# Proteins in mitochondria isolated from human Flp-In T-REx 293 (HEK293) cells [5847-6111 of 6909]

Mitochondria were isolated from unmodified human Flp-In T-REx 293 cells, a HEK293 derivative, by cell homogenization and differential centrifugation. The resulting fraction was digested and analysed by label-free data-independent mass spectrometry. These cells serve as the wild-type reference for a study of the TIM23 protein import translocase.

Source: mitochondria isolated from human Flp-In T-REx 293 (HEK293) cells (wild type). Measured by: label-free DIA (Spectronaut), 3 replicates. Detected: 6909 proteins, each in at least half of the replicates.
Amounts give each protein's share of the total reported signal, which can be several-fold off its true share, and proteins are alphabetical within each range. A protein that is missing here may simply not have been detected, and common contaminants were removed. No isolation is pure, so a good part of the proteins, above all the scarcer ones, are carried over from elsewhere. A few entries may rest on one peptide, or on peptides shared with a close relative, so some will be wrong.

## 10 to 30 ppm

| gene | protein |
| --- | --- |
| ABCB9 | ABC-type oligopeptide transporter ABCB9 |
| ACSL6 | Long-chain-fatty-acid--CoA ligase 6 |
| AFG2B | ATPase family gene 2 protein homolog B |
| AGTPBP1 | Cytosolic carboxypeptidase 1 |
| ANLN | Anillin |
| ARIH1 | E3 ubiquitin-protein ligase ARIH1 |
| ASH2L | Set1/Ash2 histone methyltransferase complex subunit ASH2 |
| ATE1 | Arginyl-tRNA--protein transferase 1 |
| ATG4B | Cysteine protease ATG4B |
| BPTF | Nucleosome-remodeling factor subunit BPTF |
| CA8 | Carbonic anhydrase-related protein |
| CAMKK1 | Calcium/calmodulin-dependent protein kinase kinase 1 |
| CBARP | Voltage-dependent calcium channel beta subunit-associated regulatory protein |
| CBX2 | Chromobox protein homolog 2 |
| CDC42SE2 | CDC42 small effector protein 2 |
| CDH7 | Cadherin-7 |
| CEP152 | Centrosomal protein of 152 kDa |
| CERT1 | Ceramide transfer protein |
| CHUK | Inhibitor of nuclear factor kappa-B kinase subunit alpha |
| CLEC16A | Protein CLEC16A |
| COQ10B | Coenzyme Q-binding protein COQ10 homolog B, mitochondrial |
| CUL9 | Cullin-9 |
| CYP2J2 | Cytochrome P450 2J2 |
| CYP7B1 | Cytochrome P450 7B1 |
| DBR1 | Lariat debranching enzyme |
| DCAF13 | DDB1- and CUL4-associated factor 13 |
| DCAF8 | DDB1- and CUL4-associated factor 8 |
| DDX56 | Probable ATP-dependent RNA helicase DDX56 |
| DENND1A | DENN domain-containing protein 1A |
| DENND4B | DENN domain-containing protein 4B |
| DFFA | DNA fragmentation factor subunit alpha |
| DHX38 | Pre-mRNA-splicing factor ATP-dependent RNA helicase PRP16 |
| DOHH | Deoxyhypusine hydroxylase |
| DRG2 | Developmentally-regulated GTP-binding protein 2 |
| DYNC2H1 | Cytoplasmic dynein 2 heavy chain 1 |
| EHMT1 | Histone-lysine N-methyltransferase EHMT1 |
| EMP3 | Epithelial membrane protein 3 |
| ENTREP3 | Protein ENTREP3 |
| EPHB3 | Ephrin type-B receptor 3 |
| ESRRA | Steroid hormone receptor ERR1 |
| FAM98C | Protein FAM98C |
| FGD4 | FYVE, RhoGEF and PH domain-containing protein 4 |
| FN3KRP | Ketosamine-3-kinase |
| FPGS | Folylpolyglutamate synthase, mitochondrial |
| FRMD6 | FERM domain-containing protein 6 |
| FXYD5 | FXYD domain-containing ion transport regulator 5 |
| GLT8D2 | Glycosyltransferase 8 domain-containing protein 2 |
| GPAM | Glycerol-3-phosphate acyltransferase 1, mitochondrial |
| GPATCH1 | G patch domain-containing protein 1 |
| GPRIN3 | G protein-regulated inducer of neurite outgrowth 3 |
| GTF3C6 | General transcription factor 3C polypeptide 6 |
| GUCY1A2 | Guanylate cyclase soluble subunit alpha-2 |
| HAUS3 | HAUS augmin-like complex subunit 3 |
| HOOK1 | Protein Hook homolog 1 |
| HPSE | Heparanase |
| IL13RA1 | Interleukin-13 receptor subunit alpha-1 |
| INTS7 | Integrator complex subunit 7 |
| IQCB1 | IQ calmodulin-binding motif-containing protein 1 |
| IWS1 | Protein IWS1 homolog |
| JMJD8 | JmjC domain-containing protein 8 |
| KIF26B | Kinesin-like protein KIF26B |
| KIN | DNA/RNA-binding protein KIN17 |
| KRI1 | Protein KRI1 homolog |
| LENG1 | Leukocyte receptor cluster member 1 |
| LIFR | Leukemia inhibitory factor receptor |
| LMCD1 | LIM and cysteine-rich domains protein 1 |
| LZTFL1 | Leucine zipper transcription factor-like protein 1 |
| MAGI3 | Membrane-associated guanylate kinase, WW and PDZ domain-containing protein 3 |
| MAN2B2 | Epididymis-specific alpha-mannosidase |
| MAP7D2 | MAP7 domain-containing protein 2 |
| MBOAT2 | Membrane-bound glycerophospholipid O-acyltransferase 2 |
| MEGF9 | Multiple epidermal growth factor-like domains protein 9 |
| MICU3 | Calcium uptake protein 3, mitochondrial |
| MKLN1 | Muskelin |
| MMS19 | MMS19 nucleotide excision repair protein homolog |
| MORF4L1 | Mortality factor 4-like protein 1 |
| MOSPD1 | Motile sperm domain-containing protein 1 |
| MSTO1 | Protein misato homolog 1 |
| NAE1 | NEDD8-activating enzyme E1 regulatory subunit |
| NAXD | ATP-dependent (S)-NAD(P)H-hydrate dehydratase |
| NEDD4 | E3 ubiquitin-protein ligase NEDD4 |
| NEK1 | Serine/threonine-protein kinase Nek1 |
| NEK2 | Serine/threonine-protein kinase Nek2 |
| NLGN1 | Neuroligin-1 |
| NSD3 | Histone-lysine N-methyltransferase NSD3 |
| NUDT15 | Nucleotide triphosphate diphosphatase NUDT15 |
| PAQR4 | Progestin and adipoQ receptor family member 4 |
| PBX2 | Pre-B-cell leukemia transcription factor 2 |
| PCDH9 | Protocadherin-9 |
| PCDHGC3 | Protocadherin gamma-C3 |
| PDCL3 | Phosducin-like protein 3 |
| PDPN | Podoplanin |
| PHAX | Phosphorylated adapter RNA export protein |
| PIAS1 | E3 SUMO-protein ligase PIAS1 |
| PITX1 | Pituitary homeobox 1 |
| PLIN3 | Perilipin-3 |
| PNPLA2 | Patatin-like phospholipase domain-containing protein 2 |
| POC5 | Centrosomal protein POC5 |
| POGZ | Pogo transposable element with ZNF domain |
| POLR3A | DNA-directed RNA polymerase III subunit RPC1 |
| POLR3G | DNA-directed RNA polymerase III subunit RPC7 |
| PPP1R21 | Protein phosphatase 1 regulatory subunit 21 |
| PPP4R1 | Serine/threonine-protein phosphatase 4 regulatory subunit 1 |
| PRPF18 | Pre-mRNA-splicing factor 18 |
| PRSS12 | Neurotrypsin |
| PRXL2B | Prostamide/prostaglandin F synthase |
| PTPRM | Receptor-type tyrosine-protein phosphatase mu |
| RABGAP1 | Rab GTPase-activating protein 1 |
| RABGEF1 | Rab5 GDP/GTP exchange factor |
| RAPGEF6 | Rap guanine nucleotide exchange factor 6 |
| RBBP6 | E3 ubiquitin-protein ligase RBBP6 |
| RECK | Reversion-inducing cysteine-rich protein with Kazal motifs |
| RNF121 | E3 ubiquitin ligase RNF121 |
| RRP9 | U3 small nucleolar RNA-interacting protein 2 |
| RTF1 | RNA polymerase-associated protein RTF1 homolog |
| SCAF1 | Splicing factor, arginine/serine-rich 19 |
| SKP2 | S-phase kinase-associated protein 2 |
| SLC10A7 | Sodium/bile acid cotransporter 7 |
| SLC22A23 | Solute carrier family 22 member 23 |
| SLC25A42 | Mitochondrial coenzyme A transporter SLC25A42 |
| SLC35F5 | Solute carrier family 35 member F5 |
| SMG5 | Nonsense-mediated mRNA decay factor SMG5 |
| SNX7 | Sorting nexin-7 |
| SPATS2 | Spermatogenesis-associated serine-rich protein 2 |
| SPHK2 | Sphingosine kinase 2 |
| SPOUT1 | 28S rRNA (uridine-N(3))-methyltransferase |
| SPRED2 | Sprouty-related, EVH1 domain-containing protein 2 |
| SRCAP | Helicase SRCAP |
| ST3GAL6 | Type 2 lactosamine alpha-2,3-sialyltransferase |
| STK38L | Serine/threonine-protein kinase 38-like |
| SYNJ1 | Synaptojanin-1 |
| TAF7 | Transcription initiation factor TFIID subunit 7 |
| TBL1XR1 | F-box-like/WD repeat-containing protein TBL1XR1 |
| TEDC1 | Tubulin epsilon and delta complex protein 1 |
| TGFBRAP1 | Transforming growth factor-beta receptor-associated protein 1 |
| TIPIN | TIMELESS-interacting protein |
| TMCC1 | Transmembrane and coiled-coil domains protein 1 |
| TMEM178B | Transmembrane protein 178B |
| TMEM39A | Transmembrane protein 39A |
| TNRC6A | Trinucleotide repeat-containing gene 6A protein |
| TP53RK | EKC/KEOPS complex subunit TP53RK |
| TRAPPC12 | Trafficking protein particle complex subunit 12 |
| TRMT6 | tRNA (adenine(58)-N(1))-methyltransferase non-catalytic subunit TRM6 |
| TRPM4 | Transient receptor potential cation channel subfamily M member 4 |
| TTC28 | Tetratricopeptide repeat protein 28 |
| UBE3C | Ubiquitin-protein ligase E3C |
| USP15 | Ubiquitin carboxyl-terminal hydrolase 15 |
| USP47 | Ubiquitin carboxyl-terminal hydrolase 47 |
| VCPIP1 | Deubiquitinating protein VCPIP1 |
| VPS13D | Intermembrane lipid transfer protein VPS13D |
| VPS54 | Vacuolar protein sorting-associated protein 54 |
| WDCP | WD repeat and coiled-coil-containing protein |
| WDR12 | Ribosome biogenesis protein WDR12 |
| ZNF512 | Zinc finger protein 512 |
| ZNF512B | Zinc finger protein 512B |
| ZNF629 | Zinc finger protein 629 |
| ZYG11B | Protein zyg-11 homolog B |

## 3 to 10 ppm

| gene | protein name |
| --- | --- |
| ABCD4 | Lysosomal cobalamin transporter ABCD4 |
| ABTB3 | Ankyrin repeat- and BTB/POZ domain-containing protein 3 |
| ADCK1 | AarF domain-containing protein kinase 1 |
| ADGRB1 | Adhesion G protein-coupled receptor B1 |
| AGL | Glycogen debranching enzyme |
| AKAP8L | A-kinase anchor protein 8-like |
| AMER1 | APC membrane recruitment protein 1 |
| ANAPC1 | Anaphase-promoting complex subunit 1 |
| ANAPC2 | Anaphase-promoting complex subunit 2 |
| ANGEL2 | Protein angel homolog 2 |
| ANKRD26 | Ankyrin repeat domain-containing protein 26 |
| ANKRD28 | Serine/threonine-protein phosphatase 6 regulatory ankyrin repeat subunit A |
| ANKS1A | Ankyrin repeat and SAM domain-containing protein 1A |
| ASAP1 | Arf-GAP with SH3 domain, ANK repeat and PH domain-containing protein 1 |
| ATP9B | Probable phospholipid-transporting ATPase IIB |
| B4GALT2 | Beta-1,4-galactosyltransferase 2 |
| BAD | Bcl2-associated agonist of cell death |
| BARGIN/SH3BP1 | Bargin |
| BAZ2A | Bromodomain adjacent to zinc finger domain protein 2A |
| BCOR | BCL-6 corepressor |
| CALCOCO2 | Calcium-binding and coiled-coil domain-containing protein 2 |
| CCDC9 | Coiled-coil domain-containing protein 9 |
| CDC23 | Cell division cycle protein 23 homolog |
| CDK12 | Cyclin-dependent kinase 12 |
| CHD1 | Chromodomain-helicase-DNA-binding protein 1 |
| COG3 | Conserved oligomeric Golgi complex subunit 3 |
| COL5A1 | Collagen alpha-1(V) chain |
| CRIPT | Cysteine-rich PDZ-binding protein |
| CWC15 | Spliceosome-associated protein CWC15 homolog |
| DDA1 | DET1- and DDB1-associated protein 1 |
| DDHD2 | Triacylglycerol hydrolase DDHD2 |
| DDX10 | Probable ATP-dependent RNA helicase DDX10 |
| DDX49 | Probable ATP-dependent RNA helicase DDX49 |
| DECR1 | 2,4-dienoyl-CoA reductase [(3E)-enoyl-CoA-producing], mitochondrial |
| DENND4C | DENN domain-containing protein 4C |
| DGCR8 | Microprocessor complex subunit DGCR8 |
| DLGAP5 | Disks large-associated protein 5 |
| DMXL1 | DmX-like protein 1 |
| DNMT3A | DNA (cytosine-5)-methyltransferase 3A |
| ECT2 | Protein ECT2 |
| EHMT2 | Histone-lysine N-methyltransferase EHMT2 |
| EIF4E2 | Eukaryotic translation initiation factor 4E type 2 |
| FAIM | Fas apoptotic inhibitory molecule 1 |
| FBXO3 | F-box only protein 3 |
| FBXO45 | F-box/SPRY domain-containing protein 1 |
| FGFR3 | Fibroblast growth factor receptor 3 |
| FRA10AC1 | Protein FRA10AC1 |
| FTO | Alpha-ketoglutarate-dependent dioxygenase FTO |
| GRB10 | Growth factor receptor-bound protein 10 |
| HEATR6 | HEAT repeat-containing protein 6 |
| HTT | Huntingtin |
| ITPRIP | Inositol 1,4,5-trisphosphate receptor-interacting protein |
| LGR5 | Leucine-rich repeat-containing G-protein coupled receptor 5 |
| MTHFD2L | Bifunctional methylenetetrahydrofolate dehydrogenase/cyclohydrolase 2, mitochondrial |
| MYO9A | Unconventional myosin-IXa |
| MYO9B | Unconventional myosin-IXb |
| NAA35 | N-alpha-acetyltransferase 35, NatC auxiliary subunit |
| NBR1 | Next to BRCA1 gene 1 protein |
| NUDCD1 | NudC domain-containing protein 1 |
| OARD1 | ADP-ribose glycohydrolase OARD1 |
| OGDHL | 2-oxoglutarate dehydrogenase-like, mitochondrial |
| PARG | Poly(ADP-ribose) glycohydrolase |
| PGAP1 | GPI inositol-deacylase |
| PHF3 | PHD finger protein 3 |
| PHF8 | Histone lysine demethylase PHF8 |
| PLAU | Urokinase-type plasminogen activator |
| PML | Protein PML |
| POLB | DNA polymerase beta |
| POLE | DNA polymerase epsilon catalytic subunit A |
| PPP1R12B | Protein phosphatase 1 regulatory subunit 12B |
| PRKAR1B | cAMP-dependent protein kinase type I-beta regulatory subunit |
| PRR14L | Protein PRR14L |
| RADIL | Ras-associating and dilute domain-containing protein |
| RAMAC | RNA guanine-N7 methyltransferase activating subunit |
| RANBP6 | Ran-binding protein 6 |
| RANGRF | Ran guanine nucleotide release factor |
| RAVER2 | Ribonucleoprotein PTB-binding 2 |
| RBM33 | RNA-binding protein 33 |
| RETREG2 | Reticulophagy regulator 2 |
| RIPOR1 | Rho family-interacting cell polarization regulator 1 |
| RNFT2 | E3 ubiquitin-protein ligase RNFT2 |
| RRAGC | Ras-related GTP-binding protein C |
| SAP30 | Histone deacetylase complex subunit SAP30 |
| SCAF11 | Protein SCAF11 |
| SGF29 | SAGA-associated factor 29 |
| SLBP | Histone RNA hairpin-binding protein |
| SLC25A38 | Mitochondrial glycine transporter |
| SMAD3 | Mothers against decapentaplegic homolog 3 |
| SMG1 | Serine/threonine-protein kinase SMG1 |
| SPON1 | Spondin-1 |
| SPRY2 | Protein sprouty homolog 2 |
| SYNM | Synemin |
| TIMELESS | Protein timeless homolog |
| TKFC | Triokinase/FMN cyclase |
| TMTC2 | Protein O-mannosyl-transferase TMTC2 |
| TNKS2 | Poly [ADP-ribose] polymerase tankyrase-2 |
| TPRN | Taperin |
| TSR3 | 18S rRNA aminocarboxypropyltransferase |
| TXNDC11 | Thioredoxin domain-containing protein 11 |
| UBA3 | NEDD8-activating enzyme E1 catalytic subunit |
| UBXN7 | UBX domain-containing protein 7 |
| USP48 | Ubiquitin carboxyl-terminal hydrolase 48 |
| UTP20 | Small subunit processome component 20 homolog |
| VPS37A | Vacuolar protein sorting-associated protein 37A |
| WDR74 | WD repeat-containing protein 74 |
| XPO4 | Exportin-4 |
| ZC3H13 | Zinc finger CCCH domain-containing protein 13 |
| ZNF622 | Cytoplasmic 60S subunit biogenesis factor ZNF622 |